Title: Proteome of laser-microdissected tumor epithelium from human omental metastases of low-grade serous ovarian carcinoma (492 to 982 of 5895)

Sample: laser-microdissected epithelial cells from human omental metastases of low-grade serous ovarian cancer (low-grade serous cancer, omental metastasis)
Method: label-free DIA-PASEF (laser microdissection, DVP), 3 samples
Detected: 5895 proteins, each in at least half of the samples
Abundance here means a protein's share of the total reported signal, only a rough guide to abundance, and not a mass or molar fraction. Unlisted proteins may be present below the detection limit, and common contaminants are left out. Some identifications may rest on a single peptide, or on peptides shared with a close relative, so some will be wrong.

ATP2A2; 0.031%
RBM14; 0.031%
RPL18A; 0.031%
HSPA6; 0.031%
NDUFS1; 0.031%
GART; 0.031%
LMAN1; 0.03%
RAF1; 0.03%
GSR; 0.03%
SSRP1; 0.03%
DLD; 0.03%
NIPSNAP2; 0.03%
EMD; 0.03%
TOP1; 0.03%
PSMA5; 0.03%
PGLS; 0.03%
RPL22; 0.03%
RPL5; 0.03%
ALDH7A1; 0.03%
H1-10; 0.03%
SERPINA3; 0.03%
CPNE1; 0.03%
C3; 0.03%
CCT2; 0.03%
ATP5F1E/ATP5F1EP2; 0.03%
EIF4B; 0.03%
AK1; 0.029%
FLNB; 0.029%
CPSF6; 0.029%
ANXA9; 0.029%
PCYOX1; 0.029%
RPL36AL; 0.029%
TMED4; 0.029%
PPP2R1A; 0.029%
EEF1B2; 0.029%
PABPC1; 0.029%
PAICS; 0.029%
TSN; 0.029%
SCCPDH; 0.029%
IMMT; 0.029%
ABHD11; 0.029%
DSG2; 0.029%
FH; 0.029%
PDHA1; 0.029%
GLOD4; 0.029%
SLC2A1; 0.029%
SERBP1; 0.029%
COPG1; 0.029%
SRP14; 0.029%
TSPO; 0.029%
FKBP3; 0.028%
DDT; 0.028%
ACTR1B; 0.028%
PRPF19; 0.028%
PSMB1; 0.028%
GAR1; 0.028%
LMAN2; 0.028%
U2AF2; 0.028%
VCP; 0.028%
CTBP2; 0.028%
MGST2; 0.028%
RPL17; 0.028%
RPS5; 0.028%
EPB41L1; 0.028%
SF3B3; 0.028%
RPL24; 0.028%
ETFA; 0.028%
HNRNPAB; 0.028%
FDPS; 0.028%
PDIA4; 0.028%
HNRNPCL3/HNRNPCL1/HNRNPCL4; 0.027%
CBR3; 0.027%
MTHFD1; 0.027%
VAPA; 0.027%
ARPC5; 0.027%
ANP32B; 0.027%
ETHE1; 0.027%
COL6A1; 0.027%
BCL11A; 0.027%
LAMP2; 0.027%
FBN1; 0.027%
DYNC1H1; 0.027%
ARHGAP1; 0.027%
PUF60; 0.027%
RPS10; 0.027%
RARS1; 0.027%
RAB10; 0.027%
PSMC1; 0.027%
ANXA6; 0.027%
RPLP2; 0.027%
RRBP1; 0.027%
UBA2; 0.027%
EWSR1; 0.027%
YWHAQ; 0.027%
GFUS; 0.027%
RNH1; 0.027%
SEPTIN9; 0.026%
EIF4G1; 0.026%
NDUFA13; 0.026%
TLE5; 0.026%
TLN1; 0.026%
DLAT; 0.026%
AIFM1; 0.026%
TMEM205; 0.026%
DEK; 0.026%
GLO1; 0.026%
CORO1B; 0.026%
LAP3; 0.026%
SYNCRIP; 0.026%
PSAP; 0.026%
EMILIN1; 0.026%
IMUP; 0.026%
CYCS; 0.026%
RAB6A; 0.026%
DDAH2; 0.026%
DHX15; 0.026%
EIF3E; 0.026%
ISYNA1; 0.026%
AKR1B1; 0.025%
KPNB1; 0.025%
PSMB6; 0.025%
STXBP5; 0.025%
RPL11; 0.025%
RPN2; 0.025%
TPD52L2; 0.025%
NAMPT; 0.025%
SYPL1; 0.025%
RPL28; 0.025%
LSM3; 0.025%
API5; 0.025%
SLC25A24; 0.025%
SF1; 0.025%
MYO1C; 0.025%
ADAR; 0.025%
GTF2I; 0.025%
PPP2CB; 0.025%
SART3; 0.025%
CAPZA2; 0.025%
ACAT1; 0.025%
SRRM2; 0.025%
SERPINH1; 0.025%
FAU; 0.024%
NDUFB4; 0.024%
ECH1; 0.024%
LAMB3; 0.024%
SULT1A1; 0.024%
NAXE; 0.024%
UQCRFS1; 0.024%
YWHAH; 0.024%
NPC2; 0.024%
ATP5F1D; 0.024%
PAFAH1B1; 0.024%
THUMPD1; 0.024%
OGDH; 0.024%
COX6B1; 0.024%
TRAP1; 0.024%
ESD; 0.024%
TOMM20; 0.024%
TXNL1; 0.024%
SARS1; 0.024%
TF; 0.024%
ACP1; 0.024%
CAP1; 0.024%
ATP5MG; 0.024%
MOGS; 0.024%
RBP1; 0.024%
PSMA3; 0.024%
RPL13A; 0.024%
GET3; 0.024%
DHRS7; 0.024%
ACADM; 0.023%
MYOF; 0.023%
SNRPA1; 0.023%
ARGLU1; 0.023%
ATP5ME; 0.023%
CAPZA1; 0.023%
PSMD11; 0.023%
IGKC; 0.023%
CALD1; 0.023%
KIAA1217; 0.023%
SF3A1; 0.023%
PSME2; 0.023%
SLC25A1; 0.023%
FASN; 0.023%
HIBCH; 0.023%
TMX1; 0.023%
SRSF1; 0.023%
PDCD6IP; 0.023%
RPL9; 0.023%
RCN1; 0.023%
AP2S1; 0.023%
UQCRQ; 0.023%
NAP1L4; 0.023%
RPL21; 0.023%
USP39; 0.023%
HLA-A; 0.023%
RPL37; 0.023%
FKBP4; 0.023%
PSMB2; 0.023%
RNPEP; 0.023%
SON; 0.023%
YES1; 0.023%
DAD1; 0.022%
PTGES3; 0.022%
RBBP4; 0.022%
PGM1; 0.022%
FDXR; 0.022%
IGHG2; 0.022%
MAP4; 0.022%
NDUFV1; 0.022%
NYAP1; 0.022%
ALDH6A1; 0.022%
NUP155; 0.022%
APEH; 0.022%
LSM8; 0.022%
RAB5B; 0.022%
ZNF207; 0.022%
TIAL1; 0.022%
RCC2; 0.022%
UQCRC2; 0.022%
SF3B2; 0.022%
STING1; 0.022%
GPX1; 0.022%
BRIX1; 0.022%
TCEA1; 0.022%
NEDD8; 0.022%
PKP3; 0.022%
ATP5PB; 0.022%
AFG3L2; 0.022%
TBCA; 0.022%
CBX3; 0.022%
FLOT1; 0.022%
TCERG1; 0.021%
PLPBP; 0.021%
REEP5; 0.021%
CMBL; 0.021%
LONP1; 0.021%
CAPZB; 0.021%
EIF3H; 0.021%
GPD2; 0.021%
KTN1; 0.021%
HDLBP; 0.021%
IGKV3-7/IGKV3D-7/IGKV3-15; 0.021%
FOLR1; 0.021%
RPL10; 0.021%
G3BP1; 0.021%
PHYKPL; 0.021%
PSPC1; 0.021%
RAB15; 0.021%
NUTF2; 0.021%
PSMD5; 0.021%
MTDH; 0.021%
RTCB; 0.021%
ZNF185; 0.021%
PDCD4; 0.021%
EPB41L2; 0.021%
EIF2S1; 0.021%
PRMT5; 0.021%
PFKM; 0.021%
SNRNP200; 0.021%
TKFC; 0.021%
FXR1; 0.021%
AP2M1; 0.021%
EPHX2; 0.021%
HMGB2; 0.021%
PDXDC1; 0.021%
PNRC1; 0.021%
HM13; 0.021%
DCXR; 0.021%
RABL3; 0.02%
GSTK1; 0.02%
NDUFA10; 0.02%
COMT; 0.02%
SCARB2; 0.02%
VPS26A; 0.02%
DNAJA2; 0.02%
ARPC1B; 0.02%
CSTB; 0.02%
TARS1; 0.02%
ALDH5A1; 0.02%
AHNAK2; 0.02%
DDX42; 0.02%
NIBAN2; 0.02%
RTN3; 0.02%
SEPTIN7; 0.02%
RAB7A; 0.02%
NPEPPS; 0.02%
PPA2; 0.02%
MUC5B; 0.02%
HDAC1; 0.02%
NUDCD1; 0.02%
HNRNPH3; 0.02%
PRAF2; 0.02%
ATP6V1B2; 0.02%
RPS23; 0.02%
DPP7; 0.02%
BCLAF1; 0.02%
THEM6; 0.02%
MYO1D; 0.02%
EIF4A2; 0.02%
PAM; 0.02%
NDUFV2; 0.02%
S100A13; 0.019%
SEPTIN2; 0.019%
ACTR2; 0.019%
NDUFB11; 0.019%
ATP5PD; 0.019%
RAB2A; 0.019%
SNCG; 0.019%
ADIRF; 0.019%
RBM25; 0.019%
CYFIP1; 0.019%
EML5; 0.019%
DCPS; 0.019%
XPO1; 0.019%
IGKV3-20; 0.019%
TPR; 0.019%
DDX21; 0.019%
PSMB4; 0.019%
RPL14; 0.019%
ERGIC1; 0.019%
CDC37; 0.019%
CDC42; 0.019%
EIF3C; 0.019%
SCRIB; 0.019%
FAM3C; 0.019%
TMA7; 0.018%
RPL36; 0.018%
VPS35; 0.018%
TWF1; 0.018%
PRPF6; 0.018%
POLR1E; 0.018%
CIRBP; 0.018%
SLC44A2; 0.018%
CSRP1; 0.018%
OLA1; 0.018%
HINT1; 0.018%
VAPB; 0.018%
EIF6; 0.018%
FKBP2; 0.018%
AK4; 0.018%
MYADM; 0.018%
HADH; 0.018%
ERP44; 0.018%
RAB8A; 0.018%
PPP1CB; 0.018%
ALDH1A1; 0.018%
OXSR1; 0.018%
ACOT1; 0.018%
HLA-DRB1; 0.018%
NDUFS3; 0.018%
ZYX; 0.018%
CTBP1; 0.018%
CAT; 0.018%
MLEC; 0.018%
SEC22B; 0.018%
EIF3A; 0.018%
FAH; 0.018%
UBE2V2; 0.018%
DNPEP; 0.018%
EML4; 0.018%
EXOC3L4; 0.018%
SSR1; 0.018%
PAFAH1B2; 0.018%
AARS1; 0.018%
PDLIM1; 0.018%
ARCN1; 0.018%
NOP2; 0.018%
LEMD2; 0.018%
DDX23; 0.018%
BCKDHA; 0.018%
COL18A1; 0.018%
PRPF8; 0.018%
CLIC5; 0.018%
SDHA; 0.017%
SPTBN2; 0.017%
UGP2; 0.017%
C1QBP; 0.017%
TP53I3; 0.017%
IARS1; 0.017%
ENDOD1; 0.017%
CFAP99; 0.017%
DSC2; 0.017%
SNRPA; 0.017%
MAPK3; 0.017%
SPR; 0.017%
MPST; 0.017%
AHCYL1; 0.017%
PGM2; 0.017%
PDIA6; 0.017%
UQCRB; 0.017%
LSM6; 0.017%
MYL9; 0.017%
GSPT1; 0.017%
GAA; 0.017%
USP14; 0.017%
NASP; 0.017%
PAXX; 0.017%
FUBP3; 0.017%
CAST; 0.017%
PTMS; 0.017%
HNRNPUL1; 0.017%
TXNRD1; 0.017%
CD47; 0.017%
ACY1; 0.017%
PLP2; 0.017%
CYC1; 0.017%
USP5; 0.017%
MAT2B; 0.017%
SEC61B; 0.017%
DYNLL1/DYNLL2; 0.017%
EIF3L; 0.017%
TM9SF4; 0.017%
FLOT2; 0.017%
NHERF1; 0.017%
HMGN4; 0.017%
PMVK; 0.017%
DPP3; 0.017%
NARS1; 0.017%
UBTF; 0.016%
GMPS; 0.016%
BPNT1; 0.016%
CCAR1; 0.016%
ITGB6; 0.016%
SERPINC1; 0.016%
SEC11A; 0.016%
HUWE1; 0.016%
CHMP2A; 0.016%
TXNDC5; 0.016%
HMGN2; 0.016%
SAP18; 0.016%
FGG; 0.016%
SAR1A; 0.016%
SAMHD1; 0.016%
ST13; 0.016%
CIR1; 0.016%
NANS; 0.016%
HARS1; 0.016%
SYNE2; 0.016%
PCMT1; 0.016%
EFTUD2; 0.016%
DUSP23; 0.016%
DCTN2; 0.016%
THY1; 0.016%
CORO1A; 0.016%
GRHPR; 0.016%
ESYT1; 0.016%
EIF3B; 0.016%
NUDT21; 0.016%
NHP2; 0.016%
VTN; 0.016%
DNAJB11; 0.016%
HCFC1; 0.016%
SEPTIN8; 0.016%
FSCN1; 0.016%
ITGB1; 0.016%
PSMC3; 0.016%
PDCD6; 0.016%
QARS1; 0.016%
DDX27; 0.016%
LAD1; 0.016%
CHCHD3; 0.016%
PSMA7; 0.016%
FARSB; 0.015%
RAVER1; 0.015%
IARS2; 0.015%
DNM2; 0.015%
SRM; 0.015%
PGRMC2; 0.015%
CEP290; 0.015%
RO60; 0.015%
SAA4; 0.015%
MAT2A; 0.015%
IGLC2/IGLC3; 0.015%
ACIN1; 0.015%
SYNGR2; 0.015%
RRAS; 0.015%
CRYAB; 0.015%
MAGT1; 0.015%
THBS1; 0.015%
USP7; 0.015%
EHD1; 0.015%
UFL1; 0.015%
EIF3D; 0.015%
CROCC; 0.015%
BUB3; 0.015%
LRRC59; 0.015%
MYBBP1A; 0.015%
RPF2; 0.015%
MCTS1; 0.015%
TRIR; 0.015%